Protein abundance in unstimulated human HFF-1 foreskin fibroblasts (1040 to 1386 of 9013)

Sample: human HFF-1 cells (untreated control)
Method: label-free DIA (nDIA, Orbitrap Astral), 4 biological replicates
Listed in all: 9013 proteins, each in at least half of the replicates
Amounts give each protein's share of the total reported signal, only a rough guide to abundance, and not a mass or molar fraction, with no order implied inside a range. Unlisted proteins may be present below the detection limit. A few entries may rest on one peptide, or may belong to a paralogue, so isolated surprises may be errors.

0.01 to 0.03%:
{"Gene": "AARS1", "Protein name": "Alanine--tRNA ligase, cytoplasmic"}
{"Gene": "ABCE1", "Protein name": "ATP-binding cassette sub-family E member 1"}
{"Gene": "ABCF1", "Protein name": "ATP-binding cassette sub-family F member 1"}
{"Gene": "ACADM", "Protein name": "Medium-chain specific acyl-CoA dehydrogenase, mitochondrial"}
{"Gene": "ACSL3", "Protein name": "Fatty acid CoA ligase Acsl3"}
{"Gene": "ADIRF", "Protein name": "Adipogenesis regulatory factor"}
{"Gene": "ADRM1", "Protein name": "Proteasomal ubiquitin receptor ADRM1"}
{"Gene": "ADSL", "Protein name": "Adenylosuccinate lyase"}
{"Gene": "ADSS2", "Protein name": "Adenylosuccinate synthetase isozyme 2"}
{"Gene": "AHNAK2", "Protein name": "Protein AHNAK2"}
{"Gene": "ALCAM", "Protein name": "CD166 antigen"}
{"Gene": "ALDH2", "Protein name": "Aldehyde dehydrogenase, mitochondrial"}
{"Gene": "AMPD2", "Protein name": "AMP deaminase 2"}
{"Gene": "AP1G1", "Protein name": "AP-1 complex subunit gamma-1"}
{"Gene": "AP3S1", "Protein name": "AP-3 complex subunit sigma-1"}
{"Gene": "ARFIP1", "Protein name": "Arfaptin-1"}
{"Gene": "ARL6IP5", "Protein name": "PRA1 family protein 3"}
{"Gene": "ARL8B", "Protein name": "ADP-ribosylation factor-like protein 8B"}
{"Gene": "ARPC1A", "Protein name": "Actin-related protein 2/3 complex subunit 1A"}
{"Gene": "ASS1", "Protein name": "Argininosuccinate synthase"}
{"Gene": "ATP2B1", "Protein name": "Plasma membrane calcium-transporting ATPase 1"}
{"Gene": "ATP2B4", "Protein name": "Plasma membrane calcium-transporting ATPase 4"}
{"Gene": "ATP5ME", "Protein name": "ATP synthase F(0) complex subunit e, mitochondrial"}
{"Gene": "ATP6V1A", "Protein name": "V-type proton ATPase catalytic subunit A"}
{"Gene": "ATP6V1B2", "Protein name": "V-type proton ATPase subunit B, brain isoform"}
{"Gene": "ATP6V1E1", "Protein name": "V-type proton ATPase subunit E 1"}
{"Gene": "BCAT1", "Protein name": "Branched-chain-amino-acid aminotransferase, cytosolic"}
{"Gene": "BPNT2", "Protein name": "Golgi-resident adenosine 3',5'-bisphosphate 3'-phosphatase"}
{"Gene": "BROX", "Protein name": "BRO1 domain-containing protein BROX"}
{"Gene": "BUB3", "Protein name": "Mitotic checkpoint protein BUB3"}
{"Gene": "CAB39", "Protein name": "Calcium-binding protein 39"}
{"Gene": "CAD", "Protein name": "Multifunctional protein CAD"}
{"Gene": "CAMK2D", "Protein name": "Calcium/calmodulin-dependent protein kinase type II subunit delta"}
{"Gene": "CARHSP1", "Protein name": "Calcium-regulated heat-stable protein 1"}
{"Gene": "CASP3", "Protein name": "Caspase-3"}
{"Gene": "CBX1", "Protein name": "Chromobox protein homolog 1"}
{"Gene": "CBX3", "Protein name": "Chromobox protein homolog 3"}
{"Gene": "CCAR2", "Protein name": "Cell cycle and apoptosis regulator protein 2"}
{"Gene": "CD47", "Protein name": "Leukocyte surface antigen CD47"}
{"Gene": "CENPE", "Protein name": "Centromere-associated protein E"}
{"Gene": "CEPT1", "Protein name": "Choline/ethanolaminephosphotransferase 1"}
{"Gene": "CERS2", "Protein name": "Ceramide synthase 2"}
{"Gene": "CFL2", "Protein name": "Cofilin-2"}
{"Gene": "CIAO1", "Protein name": "Probable cytosolic iron-sulfur protein assembly protein CIAO1"}
{"Gene": "CIAPIN1", "Protein name": "Anamorsin"}
{"Gene": "CLINT1", "Protein name": "Clathrin interactor 1"}
{"Gene": "CMC2", "Protein name": "COX assembly mitochondrial protein 2 homolog"}
{"Gene": "CNIH4", "Protein name": "Protein cornichon homolog 4"}
{"Gene": "CNP", "Protein name": "2',3'-cyclic-nucleotide 3'-phosphodiesterase"}
{"Gene": "COLGALT1", "Protein name": "Procollagen galactosyltransferase 1"}
{"Gene": "COMT", "Protein name": "Catechol O-methyltransferase"}
{"Gene": "COPG2", "Protein name": "Coatomer subunit gamma-2"}
{"Gene": "COPS4", "Protein name": "COP9 signalosome complex subunit 4"}
{"Gene": "COX17", "Protein name": "Cytochrome c oxidase copper chaperone"}
{"Gene": "CPOX", "Protein name": "Oxygen-dependent coproporphyrinogen-III oxidase, mitochondrial"}
{"Gene": "CPPED1", "Protein name": "Serine/threonine-protein phosphatase CPPED1"}
{"Gene": "CRABP1", "Protein name": "Cellular retinoic acid-binding protein 1"}
{"Gene": "CRK", "Protein name": "Adapter molecule crk"}
{"Gene": "CRKL", "Protein name": "Crk-like protein"}
{"Gene": "CSNK2A1", "Protein name": "Casein kinase II subunit alpha"}
{"Gene": "CSNK2B", "Protein name": "Casein kinase II subunit beta"}
{"Gene": "CSPG4", "Protein name": "Chondroitin sulfate proteoglycan 4"}
{"Gene": "CTNNB1", "Protein name": "Catenin beta-1"}
{"Gene": "CTNND1", "Protein name": "Catenin delta-1"}
{"Gene": "CTPS1", "Protein name": "CTP synthase 1"}
{"Gene": "CTSZ", "Protein name": "Cathepsin Z"}
{"Gene": "CUL4A", "Protein name": "Cullin-4A"}
{"Gene": "CUL4B", "Protein name": "Cullin-4B"}
{"Gene": "CUTA", "Protein name": "Protein CutA"}
{"Gene": "CYB5B", "Protein name": "Cytochrome b5 type B"}
{"Gene": "CYFIP2", "Protein name": "Cytoplasmic FMR1-interacting protein 2"}
{"Gene": "CYRIB", "Protein name": "CYFIP-related Rac1 interactor B"}
{"Gene": "CZIB", "Protein name": "CXXC motif containing zinc binding protein"}
{"Gene": "DCTD", "Protein name": "Deoxycytidylate deaminase"}
{"Gene": "DCTN1", "Protein name": "Dynactin subunit 1"}
{"Gene": "DCTN3", "Protein name": "Dynactin subunit 3"}
{"Gene": "DDT", "Protein name": "D-dopachrome decarboxylase"}
{"Gene": "DDX42", "Protein name": "ATP-dependent RNA helicase DDX42"}
{"Gene": "DDX6", "Protein name": "Probable ATP-dependent RNA helicase DDX6"}
{"Gene": "DHRS7", "Protein name": "Dehydrogenase/reductase SDR family member 7"}
{"Gene": "DHX15", "Protein name": "ATP-dependent RNA helicase DHX15"}
{"Gene": "DNAJA1", "Protein name": "DnaJ homolog subfamily A member 1"}
{"Gene": "DNAJA4", "Protein name": "DnaJ homolog subfamily A member 4"}
{"Gene": "DNASE2", "Protein name": "Deoxyribonuclease-2-alpha"}
{"Gene": "DNM1L", "Protein name": "Dynamin-1-like protein"}
{"Gene": "DNM3", "Protein name": "Dynamin-3"}
{"Gene": "DPM1", "Protein name": "Dolichol-phosphate mannosyltransferase subunit 1"}
{"Gene": "DTYMK", "Protein name": "Thymidylate kinase"}
{"Gene": "DYNC1LI2", "Protein name": "Cytoplasmic dynein 1 light intermediate chain 2"}
{"Gene": "DYNLL1", "Protein name": "Dynein light chain 1, cytoplasmic"}
{"Gene": "EEF1E1", "Protein name": "Eukaryotic translation elongation factor 1 epsilon-1"}
{"Gene": "EIF1AY", "Protein name": "Eukaryotic translation initiation factor 1A, Y-chromosomal"}
{"Gene": "EIF2S3", "Protein name": "Eukaryotic translation initiation factor 2 subunit 3"}
{"Gene": "EIF3L", "Protein name": "Eukaryotic translation initiation factor 3 subunit L"}
{"Gene": "EIF3M", "Protein name": "Eukaryotic translation initiation factor 3 subunit M"}
{"Gene": "EIF4G3", "Protein name": "Eukaryotic translation initiation factor 4 gamma 3"}
{"Gene": "ELAVL4", "Protein name": "ELAV-like protein 4"}
{"Gene": "ELOC", "Protein name": "Elongin-C"}
{"Gene": "EMC2", "Protein name": "ER membrane protein complex subunit 2"}
{"Gene": "ENAH", "Protein name": "Protein enabled homolog"}
{"Gene": "EPB41L2", "Protein name": "Band 4.1-like protein 2"}
{"Gene": "ERGIC1", "Protein name": "Endoplasmic reticulum-Golgi intermediate compartment protein 1"}
{"Gene": "ESYT2", "Protein name": "Extended synaptotagmin-2"}
{"Gene": "ETHE1", "Protein name": "Persulfide dioxygenase ETHE1, mitochondrial"}
{"Gene": "FAM114A1", "Protein name": "Protein NOXP20"}
{"Gene": "FAM120A", "Protein name": "Constitutive coactivator of PPAR-gamma-like protein 1"}
{"Gene": "FERMT2", "Protein name": "Fermitin family homolog 2"}
{"Gene": "FHL1", "Protein name": "Four and a half LIM domains protein 1"}
{"Gene": "FHL2", "Protein name": "Four and a half LIM domains protein 2"}
{"Gene": "FKBP2", "Protein name": "Peptidyl-prolyl cis-trans isomerase FKBP2"}
{"Gene": "FKBP3", "Protein name": "Peptidyl-prolyl cis-trans isomerase FKBP3"}
{"Gene": "FLOT1", "Protein name": "Flotillin-1"}
{"Gene": "FLOT2", "Protein name": "Flotillin-2"}
{"Gene": "FXR1", "Protein name": "RNA-binding protein FXR1"}
{"Gene": "FXR2", "Protein name": "RNA-binding protein FXR2"}
{"Gene": "GALNT2", "Protein name": "Polypeptide N-acetylgalactosaminyltransferase 2"}
{"Gene": "GBE1", "Protein name": "1,4-alpha-glucan-branching enzyme"}
{"Gene": "GCN1", "Protein name": "Stalled ribosome sensor GCN1"}
{"Gene": "GIPC3", "Protein name": "PDZ domain-containing protein GIPC3"}
{"Gene": "GLB1", "Protein name": "Beta-galactosidase"}
{"Gene": "GLG1", "Protein name": "Golgi apparatus protein 1"}
{"Gene": "GLRX", "Protein name": "Glutaredoxin-1"}
{"Gene": "GM2A", "Protein name": "Ganglioside GM2 activator"}
{"Gene": "GMPPB", "Protein name": "Mannose-1-phosphate guanylyltransferase catalytic subunit beta"}
{"Gene": "GNAS", "Protein name": "Guanine nucleotide-binding protein G(s) subunit alpha isoforms XLas"}
{"Gene": "GNB1", "Protein name": "Guanine nucleotide-binding protein G(I)/G(S)/G(T) subunit beta-1"}
{"Gene": "GPD2", "Protein name": "Glycerol-3-phosphate dehydrogenase, mitochondrial"}
{"Gene": "GRB2", "Protein name": "Growth factor receptor-bound protein 2"}
{"Gene": "GRPEL1", "Protein name": "GrpE protein homolog 1, mitochondrial"}
{"Gene": "GSDMD", "Protein name": "Gasdermin-D"}
{"Gene": "GSTM3", "Protein name": "Glutathione S-transferase Mu 3"}
{"Gene": "H1-10", "Protein name": "Histone H1.10"}
{"Gene": "HEBP1", "Protein name": "Heme-binding protein 1"}
{"Gene": "HEBP2", "Protein name": "Heme-binding protein 2"}
{"Gene": "HERC4", "Protein name": "Probable E3 ubiquitin-protein ligase HERC4"}
{"Gene": "HGS", "Protein name": "Hepatocyte growth factor-regulated tyrosine kinase substrate"}
{"Gene": "HMGN1", "Protein name": "Non-histone chromosomal protein HMG-14"}
{"Gene": "HSD17B10", "Protein name": "3-hydroxyacyl-CoA dehydrogenase type-2"}
{"Gene": "IDI1", "Protein name": "Isopentenyl-diphosphate Delta-isomerase 1"}
{"Gene": "IGF2BP3", "Protein name": "Insulin-like growth factor 2 mRNA-binding protein 3"}
{"Gene": "IMMT", "Protein name": "MICOS complex subunit MIC60"}
{"Gene": "IPO9", "Protein name": "Importin-9"}
{"Gene": "ISG15", "Protein name": "Ubiquitin-like protein ISG15"}
{"Gene": "ITGA3", "Protein name": "Integrin alpha-3"}
{"Gene": "ITGA5", "Protein name": "Integrin alpha-5"}
{"Gene": "ITGB5", "Protein name": "Integrin beta-5"}
{"Gene": "ITPA", "Protein name": "Inosine triphosphate pyrophosphatase"}
{"Gene": "KATNAL2", "Protein name": "Katanin p60 ATPase-containing subunit A-like 2"}
{"Gene": "KLC1", "Protein name": "Kinesin light chain 1"}
{"Gene": "KRR1", "Protein name": "KRR1 small subunit processome component homolog"}
{"Gene": "KTN1", "Protein name": "Kinectin"}
{"Gene": "LANCL1", "Protein name": "Glutathione S-transferase LANCL1"}
{"Gene": "LMOD1", "Protein name": "Leiomodin-1"}
{"Gene": "LPP", "Protein name": "Lipoma-preferred partner"}
{"Gene": "LRRC47", "Protein name": "Leucine-rich repeat-containing protein 47"}
{"Gene": "LSM6", "Protein name": "U6 snRNA-associated Sm-like protein LSm6"}
{"Gene": "LSS", "Protein name": "Lanosterol synthase"}
{"Gene": "MAGOHB", "Protein name": "Protein mago nashi homolog 2"}
{"Gene": "MAP4K4", "Protein name": "Mitogen-activated protein kinase kinase kinase kinase 4"}
{"Gene": "MAPK1IP1L", "Protein name": "MAPK-interacting and spindle-stabilizing protein-like"}
{"Gene": "MBOAT7", "Protein name": "Membrane-bound acylglycerophosphatidylinositol O-acyltransferase MBOAT7"}
{"Gene": "MCM6", "Protein name": "DNA replication licensing factor MCM6"}
{"Gene": "MCTS1", "Protein name": "Malignant T-cell-amplified sequence 1"}
{"Gene": "ME1", "Protein name": "NADP-dependent malic enzyme"}
{"Gene": "MGST3", "Protein name": "Glutathione S-transferase 3, mitochondrial"}
{"Gene": "MMP14", "Protein name": "Matrix metalloproteinase-14"}
{"Gene": "MOB1B", "Protein name": "MOB kinase activator 1B"}
{"Gene": "MOGS", "Protein name": "Mannosyl-oligosaccharide glucosidase"}
{"Gene": "MRPL12", "Protein name": "Large ribosomal subunit protein bL12m"}
{"Gene": "MRPS16", "Protein name": "Small ribosomal subunit protein bS16m"}
{"Gene": "MRPS27", "Protein name": "Small ribosomal subunit protein mS27"}
{"Gene": "MTAP", "Protein name": "S-methyl-5'-thioadenosine phosphorylase"}
{"Gene": "MTDH", "Protein name": "Protein LYRIC"}
{"Gene": "NAA50", "Protein name": "N-alpha-acetyltransferase 50"}
{"Gene": "NAMPT", "Protein name": "Nicotinamide phosphoribosyltransferase"}
{"Gene": "NAPA", "Protein name": "Alpha-soluble NSF attachment protein"}
{"Gene": "NASP", "Protein name": "Nuclear autoantigenic sperm protein"}
{"Gene": "NAXE", "Protein name": "NAD(P)H-hydrate epimerase"}
{"Gene": "NCBP2", "Protein name": "Nuclear cap-binding protein subunit 2"}
{"Gene": "NCEH1", "Protein name": "Neutral cholesterol ester hydrolase 1"}
{"Gene": "NCKAP1", "Protein name": "Nck-associated protein 1"}
{"Gene": "NCSTN", "Protein name": "Nicastrin"}
{"Gene": "NDUFA11", "Protein name": "NADH dehydrogenase [ubiquinone] 1 alpha subcomplex subunit 11"}
{"Gene": "NDUFB1", "Protein name": "NADH dehydrogenase [ubiquinone] 1 beta subcomplex subunit 1"}
{"Gene": "NDUFB10", "Protein name": "NADH dehydrogenase [ubiquinone] 1 beta subcomplex subunit 10"}
{"Gene": "NDUFB4", "Protein name": "NADH dehydrogenase [ubiquinone] 1 beta subcomplex subunit 4"}
{"Gene": "NDUFB8", "Protein name": "NADH dehydrogenase [ubiquinone] 1 beta subcomplex subunit 8, mitochondrial"}
{"Gene": "NDUFB9", "Protein name": "NADH dehydrogenase [ubiquinone] 1 beta subcomplex subunit 9"}
{"Gene": "NDUFS1", "Protein name": "NADH-ubiquinone oxidoreductase 75 kDa subunit, mitochondrial"}
{"Gene": "NEU1", "Protein name": "Sialidase-1"}
{"Gene": "NFASC", "Protein name": "Neurofascin"}
{"Gene": "NNT", "Protein name": "NAD(P) transhydrogenase, mitochondrial"}
{"Gene": "NOP58", "Protein name": "Nucleolar protein 58"}
{"Gene": "NRAS", "Protein name": "GTPase NRas"}
{"Gene": "NSDHL", "Protein name": "Sterol-4-alpha-carboxylate 3-dehydrogenase, decarboxylating"}
{"Gene": "NSFL1C", "Protein name": "NSFL1 cofactor p47"}
{"Gene": "NUCB1", "Protein name": "Nucleobindin-1"}
{"Gene": "NUDT5", "Protein name": "ADP-sugar pyrophosphatase"}
{"Gene": "NUMA1", "Protein name": "Nuclear mitotic apparatus protein 1"}
{"Gene": "NUP107", "Protein name": "Nuclear pore complex protein Nup107"}
{"Gene": "NXN", "Protein name": "Nucleoredoxin"}
{"Gene": "OCIAD1", "Protein name": "OCIA domain-containing protein 1"}
{"Gene": "OSTF1", "Protein name": "Osteoclast-stimulating factor 1"}
{"Gene": "P3H1", "Protein name": "Prolyl 3-hydroxylase 1"}
{"Gene": "P4HA2", "Protein name": "Prolyl 4-hydroxylase subunit alpha-2"}
{"Gene": "PACSIN2", "Protein name": "Protein kinase C and casein kinase substrate in neurons protein 2"}
{"Gene": "PAK1", "Protein name": "Serine/threonine-protein kinase PAK 1"}
{"Gene": "PARP1", "Protein name": "Poly [ADP-ribose] polymerase 1"}
{"Gene": "PARVA", "Protein name": "Alpha-parvin"}
{"Gene": "PBXIP1", "Protein name": "Pre-B-cell leukemia transcription factor-interacting protein 1"}
{"Gene": "PCNP", "Protein name": "PEST proteolytic signal-containing nuclear protein"}
{"Gene": "PCYOX1", "Protein name": "Prenylcysteine oxidase 1"}
{"Gene": "PDCD10", "Protein name": "Programmed cell death protein 10"}
{"Gene": "PDGFRB", "Protein name": "Platelet-derived growth factor receptor beta"}
{"Gene": "PDHA1", "Protein name": "Pyruvate dehydrogenase E1 component subunit alpha, somatic form, mitochondrial"}
{"Gene": "PDIA5", "Protein name": "Protein disulfide-isomerase A5"}
{"Gene": "PDLIM4", "Protein name": "PDZ and LIM domain protein 4"}
{"Gene": "PDLIM5", "Protein name": "PDZ and LIM domain protein 5"}
{"Gene": "PDXK", "Protein name": "Pyridoxal kinase"}
{"Gene": "PFDN5", "Protein name": "Prefoldin subunit 5"}
{"Gene": "PFKL", "Protein name": "ATP-dependent 6-phosphofructokinase, liver type"}
{"Gene": "PFKM", "Protein name": "ATP-dependent 6-phosphofructokinase, muscle type"}
{"Gene": "PGAM5", "Protein name": "Serine/threonine-protein phosphatase PGAM5, mitochondrial"}
{"Gene": "PGM1", "Protein name": "Phosphoglucomutase-1"}
{"Gene": "PGM3", "Protein name": "Phosphoacetylglucosamine mutase"}
{"Gene": "PIGX", "Protein name": "GPI alpha-1,4-mannosyltransferase I, stabilizing subunit"}
{"Gene": "PIN4", "Protein name": "Peptidyl-prolyl cis-trans isomerase NIMA-interacting 4"}
{"Gene": "PLOD3", "Protein name": "Multifunctional procollagen lysine hydroxylase and glycosyltransferase LH3"}
{"Gene": "PMM2", "Protein name": "Phosphomannomutase 2"}
{"Gene": "PMVK", "Protein name": "Phosphomevalonate kinase"}
{"Gene": "PNN", "Protein name": "Pinin"}
{"Gene": "PNP", "Protein name": "Purine nucleoside phosphorylase"}
{"Gene": "POFUT2", "Protein name": "GDP-fucose protein O-fucosyltransferase 2"}
{"Gene": "PPA2", "Protein name": "Inorganic pyrophosphatase 2, mitochondrial"}
{"Gene": "PPIC", "Protein name": "Peptidyl-prolyl cis-trans isomerase C"}
{"Gene": "PPP3CA", "Protein name": "Protein phosphatase 3 catalytic subunit alpha"}
{"Gene": "PPP3R1", "Protein name": "Calcineurin subunit B type 1"}
{"Gene": "PRCP", "Protein name": "Lysosomal Pro-X carboxypeptidase"}
{"Gene": "PRKAA1", "Protein name": "5'-AMP-activated protein kinase catalytic subunit alpha-1"}
{"Gene": "PRKAR1A", "Protein name": "cAMP-dependent protein kinase type I-alpha regulatory subunit"}
{"Gene": "PRKAR2A", "Protein name": "cAMP-dependent protein kinase type II-alpha regulatory subunit"}
{"Gene": "PRPF19", "Protein name": "Pre-mRNA-processing factor 19"}
{"Gene": "PRPF6", "Protein name": "Pre-mRNA-processing factor 6"}
{"Gene": "PRPS2", "Protein name": "Ribose-phosphate pyrophosphokinase 2"}
{"Gene": "PSIP1", "Protein name": "PC4 and SFRS1-interacting protein"}
{"Gene": "PSMD12", "Protein name": "26S proteasome non-ATPase regulatory subunit 12"}
{"Gene": "PSMD13", "Protein name": "26S proteasome non-ATPase regulatory subunit 13"}
{"Gene": "PSMD6", "Protein name": "26S proteasome non-ATPase regulatory subunit 6"}
{"Gene": "PSMD7", "Protein name": "26S proteasome non-ATPase regulatory subunit 7"}
{"Gene": "PSMD9", "Protein name": "26S proteasome non-ATPase regulatory subunit 9"}
{"Gene": "PSME3", "Protein name": "Proteasome activator complex subunit 3"}
{"Gene": "PTK7", "Protein name": "Inactive tyrosine-protein kinase 7"}
{"Gene": "PTPN1", "Protein name": "Tyrosine-protein phosphatase non-receptor type 1"}
{"Gene": "PUF60", "Protein name": "Poly(U)-binding-splicing factor PUF60"}
{"Gene": "PYCARD", "Protein name": "Apoptosis-associated speck-like protein containing a CARD"}
{"Gene": "PYGL", "Protein name": "Glycogen phosphorylase, liver form"}
{"Gene": "RAB21", "Protein name": "Ras-related protein Rab-21"}
{"Gene": "RAB3B", "Protein name": "Ras-related protein Rab-3B"}
{"Gene": "RAI14", "Protein name": "Ankycorbin"}
{"Gene": "RALB", "Protein name": "Ras-related protein Ral-B"}
{"Gene": "RANGAP1", "Protein name": "Ran GTPase-activating protein 1"}
{"Gene": "RBM25", "Protein name": "RNA-binding protein 25"}
{"Gene": "RBM3", "Protein name": "RNA-binding protein 3"}
{"Gene": "RCN2", "Protein name": "Reticulocalbin-2"}
{"Gene": "RDH11", "Protein name": "Retinol dehydrogenase 11"}
{"Gene": "RECQL", "Protein name": "ATP-dependent DNA helicase Q1"}
{"Gene": "RHEB", "Protein name": "GTP-binding protein Rheb"}
{"Gene": "RO60", "Protein name": "RNA-binding protein RO60"}
{"Gene": "RPA1", "Protein name": "Replication protein A 70 kDa DNA-binding subunit"}
{"Gene": "RPS27", "Protein name": "Small ribosomal subunit protein eS27"}
{"Gene": "RSL1D1", "Protein name": "Ribosomal L1 domain-containing protein 1"}
{"Gene": "RTN3", "Protein name": "Reticulon-3"}
{"Gene": "RTRAF", "Protein name": "RNA transcription, translation and transport factor protein"}
{"Gene": "SACM1L", "Protein name": "Phosphatidylinositol-3-phosphatase SAC1"}
{"Gene": "SAFB2", "Protein name": "Scaffold attachment factor B2"}
{"Gene": "SCFD1", "Protein name": "Sec1 family domain-containing protein 1"}
{"Gene": "SDHA", "Protein name": "Succinate dehydrogenase [ubiquinone] flavoprotein subunit, mitochondrial"}
{"Gene": "SEC23IP", "Protein name": "SEC23-interacting protein"}
{"Gene": "SEC24C", "Protein name": "Protein transport protein Sec24C"}
{"Gene": "SEC24D", "Protein name": "Protein transport protein Sec24D"}
{"Gene": "SEPTIN10", "Protein name": "Septin-10"}
{"Gene": "SERPINB1", "Protein name": "Leukocyte elastase inhibitor"}
{"Gene": "SERPINB8", "Protein name": "Serpin B8"}
{"Gene": "SF1", "Protein name": "Splicing factor 1"}
{"Gene": "SF3A3", "Protein name": "Splicing factor 3A subunit 3"}
{"Gene": "SF3B3", "Protein name": "Splicing factor 3B subunit 3"}
{"Gene": "SGCD", "Protein name": "Delta-sarcoglycan"}
{"Gene": "SGSH", "Protein name": "N-sulphoglucosamine sulphohydrolase"}
{"Gene": "SLC16A1", "Protein name": "Monocarboxylate transporter 1"}
{"Gene": "SLC27A2", "Protein name": "Long-chain fatty acid transport protein 2"}
{"Gene": "SLC35B2", "Protein name": "Adenosine 3'-phospho 5'-phosphosulfate transporter 1"}
{"Gene": "SNRNP70", "Protein name": "U1 small nuclear ribonucleoprotein 70 kDa"}
{"Gene": "SPICE1", "Protein name": "Spindle and centriole-associated protein 1"}
{"Gene": "SRP54", "Protein name": "Signal recognition particle subunit SRP54"}
{"Gene": "SRP68", "Protein name": "Signal recognition particle subunit SRP68"}
{"Gene": "SRP72", "Protein name": "Signal recognition particle subunit SRP72"}
{"Gene": "SRSF9", "Protein name": "Serine/arginine-rich splicing factor 9"}
{"Gene": "SSBP1", "Protein name": "Single-stranded DNA-binding protein, mitochondrial"}
{"Gene": "STAU1", "Protein name": "Double-stranded RNA-binding protein Staufen homolog 1"}
{"Gene": "STIM1", "Protein name": "Stromal interaction molecule 1"}
{"Gene": "STK24", "Protein name": "Serine/threonine-protein kinase 24"}
{"Gene": "STOM", "Protein name": "Stomatin"}
{"Gene": "STOML2", "Protein name": "Stomatin-like protein 2, mitochondrial"}
{"Gene": "STXBP3", "Protein name": "Syntaxin-binding protein 3"}
{"Gene": "SUCLA2", "Protein name": "Succinate--CoA ligase [ADP-forming] subunit beta, mitochondrial"}
{"Gene": "SUPT16H", "Protein name": "FACT complex subunit SPT16"}
{"Gene": "TBCB", "Protein name": "Tubulin-folding cofactor B"}
{"Gene": "TCHH", "Protein name": "Trichohyalin"}
{"Gene": "TCOF1", "Protein name": "Treacle protein"}
{"Gene": "TECR", "Protein name": "Very-long-chain enoyl-CoA reductase"}
{"Gene": "TFG", "Protein name": "Protein TFG"}
{"Gene": "THRAP3", "Protein name": "Thyroid hormone receptor-associated protein 3"}
{"Gene": "TIAL1", "Protein name": "Nucleolysin TIAR"}
{"Gene": "TIMM44", "Protein name": "Mitochondrial import inner membrane translocase subunit TIM44"}
{"Gene": "TIMM8A", "Protein name": "Mitochondrial import inner membrane translocase subunit Tim8 A"}
{"Gene": "TMA7B", "Protein name": "Translation machinery-associated protein 7B"}
{"Gene": "TMCO1", "Protein name": "Calcium load-activated calcium channel"}
{"Gene": "TMEM97", "Protein name": "Sigma intracellular receptor 2"}
{"Gene": "TMX3", "Protein name": "Protein disulfide-isomerase TMX3"}
{"Gene": "TOMM70", "Protein name": "Mitochondrial import receptor subunit TOM70"}
{"Gene": "TOP2B", "Protein name": "DNA topoisomerase 2-beta"}
{"Gene": "TP53I3", "Protein name": "Quinone oxidoreductase PIG3"}
{"Gene": "TPP2", "Protein name": "Tripeptidyl-peptidase 2"}
{"Gene": "TPR", "Protein name": "Nucleoprotein TPR"}
{"Gene": "TRAPPC3", "Protein name": "Trafficking protein particle complex subunit 3"}
{"Gene": "TRIM25", "Protein name": "E3 ubiquitin/ISG15 ligase TRIM25"}
{"Gene": "TUBA4A", "Protein name": "Tubulin alpha-4A chain"}
{"Gene": "TWSG1", "Protein name": "Twisted gastrulation protein homolog 1"}
{"Gene": "U2AF1", "Protein name": "Splicing factor U2AF 35 kDa subunit"}
{"Gene": "UAP1L1", "Protein name": "UDP-N-acetylhexosamine pyrophosphorylase-like protein 1"}
{"Gene": "UBA2", "Protein name": "SUMO-activating enzyme subunit 2"}
{"Gene": "UBAP2L", "Protein name": "Ubiquitin-associated protein 2-like"}
{"Gene": "UBL5", "Protein name": "Ubiquitin-like protein 5"}
{"Gene": "UBQLN2", "Protein name": "Ubiquilin-2"}
{"Gene": "UBR4", "Protein name": "E3 ubiquitin-protein ligase UBR4"}
{"Gene": "UFD1", "Protein name": "Ubiquitin recognition factor in ER-associated degradation protein 1"}
{"Gene": "UFL1", "Protein name": "E3 UFM1-protein ligase 1"}
{"Gene": "UGGT1", "Protein name": "UDP-glucose:glycoprotein glucosyltransferase 1"}
{"Gene": "UQCRB", "Protein name": "Cytochrome b-c1 complex subunit 7"}
{"Gene": "UQCRFS1P1", "Protein name": "Putative cytochrome b-c1 complex subunit Rieske-like protein 1"}
{"Gene": "WDR43", "Protein name": "WD repeat-containing protein 43"}
{"Gene": "XPNPEP1", "Protein name": "Xaa-Pro aminopeptidase 1"}
{"Gene": "XPO1", "Protein name": "Exportin-1"}
{"Gene": "YES1", "Protein name": "Tyrosine-protein kinase Yes"}

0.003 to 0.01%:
{"Gene": "ACTBL2", "Name": "Beta-actin-like protein 2"}
{"Gene": "NOP2", "Name": "28S rRNA (cytosine(4447)-C(5))-methyltransferase"}
{"Gene": "PBDC1", "Name": "Protein PBDC1"}